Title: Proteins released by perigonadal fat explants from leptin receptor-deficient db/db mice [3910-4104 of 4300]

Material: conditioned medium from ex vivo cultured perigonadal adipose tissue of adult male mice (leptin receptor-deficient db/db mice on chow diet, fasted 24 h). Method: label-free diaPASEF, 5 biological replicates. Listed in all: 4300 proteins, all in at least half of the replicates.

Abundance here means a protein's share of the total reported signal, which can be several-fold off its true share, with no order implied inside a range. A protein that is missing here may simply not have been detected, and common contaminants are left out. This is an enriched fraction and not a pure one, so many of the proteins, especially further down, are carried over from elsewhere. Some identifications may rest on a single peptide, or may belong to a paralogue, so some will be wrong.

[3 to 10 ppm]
* A1bg Alpha-1B-glycoprotein [Q19LI2]: usual location: secreted
* Accs 1-aminocyclopropane-1-carboxylate synthase-like protein 1 [A2AIG8]
* Acot4 Peroxisomal succinyl-coenzyme A thioesterase [Q8BWN8]: usual location: peroxisome
* Adamts5 A disintegrin and metalloproteinase with thrombospondin motifs 5 [Q9R001]: usual location: secreted and extracellular space
* Akap8 A-kinase anchor protein 8 [Q9DBR0]: usual location: nucleus and nucleolus
* Anapc4 Anaphase-promoting complex subunit 4 [Q91W96]: usual location: nucleus
* Anapc5 Anaphase-promoting complex subunit 5 [Q8BTZ4]: usual location: nucleus and cytoplasm
* Angpt2 Angiopoietin-2 [O35608]: usual location: secreted
* Ankib1 Ankyrin repeat and IBR domain-containing protein 1 [Q6ZPS6]
* Ap3m2 AP-3 complex subunit mu-2 [Q8R2R9]: usual location: Golgi and cytoplasmic vesicle membrane
* Arhgap5 Rho GTPase-activating protein 5 [P97393]: usual location: cytoplasm and cell membrane
* Arhgef18 Rho guanine nucleotide exchange factor 18 [Q6P9R4]: usual location: cytoplasm and cytoskeleton
* Arhgef2 Rho guanine nucleotide exchange factor 2 [Q60875]: usual location: cytoplasm and cytoskeleton
* Asf1a Histone chaperone ASF1A [Q9CQE6]: usual location: nucleus and chromosome
* Ash1l Histone-lysine N-methyltransferase ASH1L [Q99MY8]: usual location: nucleus and cell junction
* Atp1a1 Sodium/potassium-transporting ATPase subunit alpha-1 [Q8VDN2]: usual location: cell membrane and basolateral cell membrane
* Atp5f1c ATP synthase F(1) complex subunit gamma, mitochondrial [Q91VR2]: usual location: mitochondrion
* Atp5if1 ATPase inhibitor, mitochondrial [O35143]: usual location: mitochondrion
* Atp5mk ATP synthase F(0) complex subunit k, mitochondrial [Q78IK2]: usual location: mitochondrion
* Atp5po ATP synthase peripheral stalk subunit OSCP, mitochondrial [Q9DB20]: usual location: mitochondrion
* Borcs7 BLOC-1-related complex subunit 7 [Q9CRC6]: usual location: lysosome
* Camlg Guided entry of tail-anchored proteins factor CAMLG [P49070]: usual location: endoplasmic reticulum
* Ccn2 CCN family member 2 [P29268]: usual location: secreted and extracellular space
* Cd48 CD48 antigen [P18181]: usual location: cell membrane and membrane raft
* Cdan1 Codanin-1 [Q8CC12]: usual location: cytoplasm and nucleus
* Cdc123 Translation initiation factor eIF2 assembly protein [Q8CII2]: usual location: cytoplasm
* Cdc16 Cell division cycle protein 16 homolog [Q8R349]
* Ceacam1 Cell adhesion molecule CEACAM1 [P31809]: usual location: cell membrane and lateral cell membrane
* Cenpv Centromere protein V [Q9CXS4]: usual location: chromosome and centromere
* Ces2e Pyrethroid hydrolase Ces2e [Q8BK48]: usual location: microsome
* Cfap20 Cilia- and flagella-associated protein 20 [Q8BTU1]: usual location: nucleus and cytoplasm
* Chrdl1 Chordin-like protein 1 [Q920C1]: usual location: secreted
* Chtop Chromatin target of PRMT1 protein [Q9CY57]: usual location: nucleus and nucleolus
* Cib1 Calcium and integrin-binding protein 1 [Q9Z0F4]: usual location: membrane and cell membrane
* Cisd3 CDGSH iron-sulfur domain-containing protein 3, mitochondrial [B1AR13]: usual location: mitochondrion
* Clic6 Chloride intracellular channel protein 6 [Q8BHB9]: usual location: cytoplasm and cell membrane
* Cnrip1 CB1 cannabinoid receptor-interacting protein 1 [Q5M8N0]
* Cntfr Ciliary neurotrophic factor receptor subunit alpha [O88507]: usual location: cell membrane
* Cog4 Conserved oligomeric Golgi complex subunit 4 [Q8R1U1]: usual location: cytoplasm and cytosol
* Cog7 Conserved oligomeric Golgi complex subunit 7 [Q3UM29]: usual location: Golgi
* Cpeb2/Cpeb3 Cytoplasmic polyadenylation element-binding protein 2 [Q812E0]: usual location: cytoplasm
* Cpsf6 Cleavage and polyadenylation specificity factor subunit 6 [Q6NVF9]: usual location: nucleus and nucleoplasm
* Creld1 Protein disulfide isomerase Creld1 [Q91XD7]: usual location: membrane
* Csnk1g3 Casein kinase I isoform gamma-3 [Q8C4X2]: usual location: cytoplasm
* Cybc1 Cytochrome b-245 chaperone 1 [Q3TYS2]: usual location: endoplasmic reticulum
* Cyp2e1 Cytochrome P450 2E1 [Q05421]: usual location: endoplasmic reticulum and microsome membrane
* Cyp4v2 Cytochrome P450 4V2 [Q9DBW0]: usual location: endoplasmic reticulum
* Cyth4 Cytohesin-4 [Q80YW0]: usual location: cell membrane
* Dab2ip Disabled homolog 2-interacting protein [Q3UHC7]: usual location: cytoplasm and cell membrane
* Dcaf11 DDB1- and CUL4-associated factor 11 [Q91VU6]
* Dis3 Exosome complex exonuclease RRP44 [Q9CSH3]: usual location: cytoplasm and nucleus
* Dnmt3a DNA (cytosine-5)-methyltransferase 3A [O88508]: usual location: nucleus and chromosome
* Dock10 Dedicator of cytokinesis protein 10 [Q8BZN6]: usual location: nucleus and cytoplasm
* Dock11 Dedicator of cytokinesis protein 11 [A2AF47]
* Dock7 Dedicator of cytokinesis protein 7 [Q8R1A4]: usual location: cell projection and axon
* Dph6 Diphthine--ammonia ligase [Q9CQ28]
* Dpp8 Dipeptidyl peptidase 8 [Q80YA7]: usual location: cytoplasm
* Dsg2 Desmoglein-2 [O55111]: usual location: cell membrane and cell junction
* Dtx2 Probable E3 ubiquitin-protein ligase DTX2 [Q8R3P2]: usual location: cytoplasm and nucleus
* Dynll1 Dynein light chain 1, cytoplasmic [P63168]: usual location: cytoplasm and cytoskeleton
* Dysf Dysferlin [Q9ESD7]: usual location: cell membrane and sarcolemma
* Eif1b Eukaryotic translation initiation factor 1b [Q9CXU9]
* Elp4 Elongator complex protein 4 [Q9ER73]: usual location: cytoplasm and nucleus
* Erlin2 Erlin-2 [Q8BFZ9]: usual location: endoplasmic reticulum
* Eya3 Protein phosphatase EYA3 [P97480]: usual location: cytoplasm and nucleus
* Fabp3 Fatty acid-binding protein, heart [P11404]: usual location: cytoplasm
* Fkbp7 Peptidyl-prolyl cis-trans isomerase FKBP7 [O54998]: usual location: endoplasmic reticulum
* Flrt2 Leucine-rich repeat transmembrane protein FLRT2 [Q8BLU0]: usual location: cell membrane and endoplasmic reticulum
* Fn3krp Ketosamine-3-kinase [Q8K274]
* Ftsj3 pre-rRNA 2'-O-ribose RNA methyltransferase FTSJ3 [Q9DBE9]: usual location: nucleus and nucleolus
* Gcdh Glutaryl-CoA dehydrogenase, mitochondrial [Q60759]: usual location: mitochondrion
* Gnmt Glycine N-methyltransferase [Q9QXF8]: usual location: cytoplasm
* Gpc6 Glypican-6 [Q9R087]: usual location: cell membrane and secreted
* Gucy1a1 Guanylate cyclase soluble subunit alpha-1 [Q9ERL9]: usual location: cytoplasm
* Haao 3-hydroxyanthranilate 3,4-dioxygenase [Q78JT3]: usual location: cytoplasm and cytosol
* Il6st Interleukin-6 receptor subunit beta [Q00560]: usual location: cell membrane
* Impa2 Inositol monophosphatase 2 [Q91UZ5]: usual location: cytoplasm
* Ipo8 Importin-8 [Q7TMY7]: usual location: cytoplasm and nucleus
* Isy1 Pre-mRNA-splicing factor ISY1 homolog [Q69ZQ2]: usual location: nucleus
* Kif21a Kinesin-like protein KIF21A [Q9QXL2]: usual location: cytoplasm and cytoskeleton
* Ksr1 Kinase suppressor of Ras 1 [Q61097]: usual location: cytoplasm and membrane
* Lbr Delta(14)-sterol reductase LBR [Q3U9G9]: usual location: nucleus and cytoplasm
* Lmod1 Leiomodin-1 [Q8BVA4]: usual location: cytoplasm and myofibril
* Lmtk2 Serine/threonine-protein kinase LMTK2 [Q3TYD6]: usual location: membrane
* Lrp2 Low-density lipoprotein receptor-related protein 2 [A2ARV4]: usual location: apical cell membrane and endosome lumen
* Lrrc40 Leucine-rich repeat-containing protein 40 [Q9CRC8]
* Ltf Lactotransferrin [P08071]: usual location: secreted and cytoplasmic granule
* Luc7l3 Luc7-like protein 3 [Q5SUF2]: usual location: nucleus
* Maged1 Melanoma-associated antigen D1 [Q9QYH6]: usual location: nucleus and cytoplasm
* Mcat Malonyl-CoA-acyl carrier protein transacylase, mitochondrial [Q8R3F5]: usual location: mitochondrion
* Meaf6 Chromatin modification-related protein MEAF6 [Q2VPQ9]: usual location: nucleus and nucleolus
* Med11 Mediator of RNA polymerase II transcription subunit 11 [Q9D8C6]: usual location: nucleus
* Megf9 Multiple epidermal growth factor-like domains protein 9 [Q8BH27]: usual location: membrane
* Mettl1 tRNA (guanine-N(7)-)-methyltransferase [Q9Z120]: usual location: nucleus
* Mios GATOR2 complex protein MIOS [Q8VE19]: usual location: lysosome
* Mkrn2 E3 ubiquitin-protein ligase makorin-2 [Q9ERV1]: usual location: cytoplasm and nucleus
* Mrps26 Small ribosomal subunit protein mS26 [Q80ZS3]: usual location: mitochondrion
* Myadm Myeloid-associated differentiation marker [O35682]: usual location: membrane
* Myo1f Unconventional myosin-If [P70248]
* Myo5a Unconventional myosin-Va [Q99104]
* Ncam1 Neural cell adhesion molecule 1 [P13595]: usual location: cell membrane
* Ncbp3 Nuclear cap-binding protein subunit 3 [Q8BZR9]: usual location: nucleus and cytoplasm
* Nhp2 H/ACA ribonucleoprotein complex subunit 2 [Q9CRB2]: usual location: nucleus and nucleolus
* Nop58 Nucleolar protein 58 [Q6DFW4]: usual location: nucleus and nucleolus
* Nr3c1 Glucocorticoid receptor [P06537]: usual location: cytoplasm and nucleus
* Nrp2 Neuropilin-2 [O35375]: usual location: membrane
* Nufip2 FMR1-interacting protein NUFIP2 [Q5F2E7]: usual location: nucleus and cytoplasm
* Nup133 Nuclear pore complex protein Nup133 [Q8R0G9]: usual location: nucleus and nuclear pore complex
* Nxf1 Nuclear RNA export factor 1 [Q99JX7]: usual location: nucleus and nucleoplasm
* Nxn Nucleoredoxin [P97346]: usual location: cytoplasm and cytosol
* Olfml3 Olfactomedin-like protein 3 [Q8BK62]: usual location: secreted
* Ormdl3 ORM1-like protein 3 [Q9CPZ6]: usual location: endoplasmic reticulum
* P3h1 Prolyl 3-hydroxylase 1 [Q3V1T4]: usual location: endoplasmic reticulum and secreted
* P4ha1 Prolyl 4-hydroxylase subunit alpha-1 [Q60715]: usual location: endoplasmic reticulum
* Pak1 Serine/threonine-protein kinase PAK 1 [O88643]: usual location: cytoplasm and cell junction
* Pak1ip1 p21-activated protein kinase-interacting protein 1 [Q9DCE5]: usual location: nucleus and nucleolus
* Pals1 Protein PALS1 [Q9JLB2]: usual location: Golgi and cell membrane
* Pds5a Sister chromatid cohesion protein PDS5 homolog A [Q6A026]: usual location: nucleus
* Pecr Peroxisomal trans-2-enoyl-CoA reductase [Q99MZ7]: usual location: peroxisome
* Peg3 Paternally-expressed gene 3 protein [Q3URU2]: usual location: nucleus and cytoplasm
* Pgk2 Phosphoglycerate kinase 2 [P09041]: usual location: cytoplasm
* Pgm5 Phosphoglucomutase-like protein 5 [Q8BZF8]: usual location: cell junction and adherens junction
* Phkb Phosphorylase b kinase regulatory subunit beta [Q7TSH2]: usual location: cell membrane
* Pik3ap1 Phosphoinositide 3-kinase adapter protein 1 [Q9EQ32]: usual location: cytoplasm and cell membrane
* Pitpnc1 Cytoplasmic phosphatidylinositol transfer protein 1 [Q8K4R4]: usual location: cytoplasm and nucleus
* Pitpnm1 Membrane-associated phosphatidylinositol transfer protein 1 [O35954]: usual location: cytoplasm and Golgi
* Pkia cAMP-dependent protein kinase inhibitor alpha [P63248]
* Pklr Pyruvate kinase PKLR [P53657]
* Pla2g12a Group XIIA secretory phospholipase A2 [Q9EPR2]: usual location: secreted and cytoplasm
* Plod3 Multifunctional procollagen lysine hydroxylase and glycosyltransferase LH3 [Q9R0E1]: usual location: rough endoplasmic reticulum and endoplasmic reticulum
* Plrg1 Pleiotropic regulator 1 [Q922V4]: usual location: nucleus
* Ptpn9 Tyrosine-protein phosphatase non-receptor type 9 [O35239]: usual location: cytoplasm
* Ptprs Receptor-type tyrosine-protein phosphatase S [B0V2N1]: usual location: cell membrane and cell projection
* Qsox2 Sulfhydryl oxidase 2 [Q3TMX7]: usual location: membrane
* Ralgapa2 Ral GTPase-activating protein subunit alpha-2 [A3KGS3]: usual location: cytoplasm
* Ranbp6 Ran-binding protein 6 [Q8BIV3]: usual location: cytoplasm and nucleus
* Rap1gap2 Rap1 GTPase-activating protein 2 [Q5SVL6]: usual location: cytoplasm
* Rbpj Recombining binding protein suppressor of hairless [P31266]: usual location: nucleus and cytoplasm
* Rgn Regucalcin [Q64374]: usual location: cytoplasm
* Rheb GTP-binding protein Rheb [Q921J2]: usual location: endomembrane system and lysosome
* Rmdn2 Regulator of microtubule dynamics protein 2 [Q8BSE0]: usual location: membrane and cytoplasm
* Rnaseh2c Ribonuclease H2 subunit C [Q9CQ18]: usual location: nucleus
* Rnf2 E3 ubiquitin-protein ligase RING2 [Q9CQJ4]: usual location: nucleus and cytoplasm
* Rnf31 E3 ubiquitin-protein ligase RNF31 [Q924T7]: usual location: cytoplasm
* Rps6kb1 Ribosomal protein S6 kinase beta-1 [Q8BSK8]: usual location: cytoplasm and synapse
* Rptor Regulatory-associated protein of mTOR [Q8K4Q0]: usual location: cytoplasm and lysosome
* Samd9l Sterile alpha motif domain-containing protein 9-like [Q69Z37]: usual location: early endosome and mitochondrion
* Sdcbp Syntenin-1 [O08992]: usual location: cell junction and focal adhesion
* Sema4a Semaphorin-4A [Q62178]: usual location: cell membrane
* Sfrp5 Secreted frizzled-related protein 5 [Q9WU66]: usual location: secreted
* Slc38a10 Solute carrier family 38 member 10 [Q5I012]: usual location: membrane
* Slc4a7 Sodium bicarbonate cotransporter 3 [Q8BTY2]: usual location: basolateral cell membrane and apical cell membrane
* Slfn5 Schlafen family member 5 [Q8CBA2]
* Smarca5 SWI/SNF-related matrix-associated actin-dependent regulator of chromatin subfamily A member 5 [Q91ZW3]: usual location: nucleus and chromosome
* Smarce1 SWI/SNF-related matrix-associated actin-dependent regulator of chromatin subfamily E member 1 [O54941]: usual location: nucleus
* Smc3 Structural maintenance of chromosomes protein 3 [Q9CW03]: usual location: nucleus and chromosome
* Smtn Smoothelin [Q921U8]: usual location: cytoplasm and cytoskeleton
* Snrnp40 U5 small nuclear ribonucleoprotein 40 kDa protein [Q6PE01]: usual location: nucleus
* Snx8 Sorting nexin-8 [Q8CFD4]: usual location: early endosome membrane
* Spon2 Spondin-2 [Q8BMS2]: usual location: secreted and extracellular space
* Srpk1 SRSF protein kinase 1 [O70551]: usual location: cytoplasm and nucleus
* Stau1 Double-stranded RNA-binding protein Staufen homolog 1 [Q9Z108]: usual location: cytoplasm and rough endoplasmic reticulum
* Stn1 CST complex subunit STN1 [Q8K2X3]: usual location: nucleus and chromosome
* Supv3l1 ATP-dependent RNA helicase SUPV3L1, mitochondrial [Q80YD1]: usual location: nucleus and mitochondrion
* Synm Synemin [Q70IV5]: usual location: cytoplasm and cytoskeleton
* Tbck TBC domain-containing protein kinase-like protein [Q8BM85]: usual location: cytoplasm and cytoskeleton
* Tcaf2 TRPM8 channel-associated factor 2 [Q921K8]: usual location: cell membrane
* Tceal5 Transcription elongation factor A protein-like 5 [Q8CCT4]: usual location: nucleus
* Tcf25 Ribosome quality control complex subunit TCF25 [Q8R3L2]: usual location: nucleus and cytoplasm
* Thbd Thrombomodulin [P15306]: usual location: membrane
* Thoc6 THO complex subunit 6 homolog [Q5U4D9]: usual location: nucleus
* Tmem120a Transmembrane protein 120A [Q8C1E7]: usual location: cell membrane and nucleus
* Tnfrsf11b Tumor necrosis factor receptor superfamily member 11B [O08712]: usual location: secreted
* Tnfrsf1b Tumor necrosis factor receptor superfamily member 1B [P25119]: usual location: membrane
* Toe1 Target of EGR1 protein 1 [Q9D2E2]: usual location: nucleus and nucleolus
* Tp53bp1 TP53-binding protein 1 [P70399]: usual location: nucleus and chromosome
* Tp53rkb EKC/KEOPS complex subunit Tp53rkb [Q99PW4]: usual location: nucleus
* Traf2 TNF receptor-associated factor 2 [P39429]: usual location: cytoplasm
* Trarg1 Trafficking regulator of GLUT4 1 [Q8C838]: usual location: cell membrane and endomembrane system
* Trim65 E3 ubiquitin-protein ligase TRIM65 [Q8BFW4]: usual location: cytoplasm
* Tssc4 U5 small nuclear ribonucleoprotein TSSC4 [Q9JHE7]: usual location: nucleus and cytoplasm
* Ttc27 Tetratricopeptide repeat protein 27 [Q8CD92]
* Txnrd3 Thioredoxin reductase 3 [Q99MD6]: usual location: cytoplasm and nucleus
* Ube4b Ubiquitin conjugation factor E4 B [Q9ES00]: usual location: cytoplasm and nucleus
* Ubr1 E3 ubiquitin-protein ligase UBR1 [O70481]: usual location: cytoplasm and cytosol
* Usp16 Ubiquitin carboxyl-terminal hydrolase 16 [Q99LG0]: usual location: nucleus and cytoplasm
* Vamp4 Vesicle-associated membrane protein 4 [O70480]: usual location: Golgi
* Vil1 Villin-1 [Q62468]: usual location: cytoplasm and cytoskeleton
* Vps13a Intermembrane lipid transfer protein VPS13A [Q5H8C4]: usual location: mitochondrion and endoplasmic reticulum
* Vps33b Vacuolar protein sorting-associated protein 33B [P59016]: usual location: late endosome membrane and lysosome
* Wdfy2 WD repeat and FYVE domain-containing protein 2 [Q8BUB4]: usual location: endosome and early endosome
* Wdr48 WD repeat-containing protein 48 [Q8BH57]: usual location: nucleus and cytoplasm
* Wdr7 WD repeat-containing protein 7 [Q920I9]
* Yy1 Transcriptional repressor protein YY1 [Q00899]: usual location: nucleus and cytoplasm
* Znf326 DBIRD complex subunit ZNF326 [O88291]: usual location: nucleus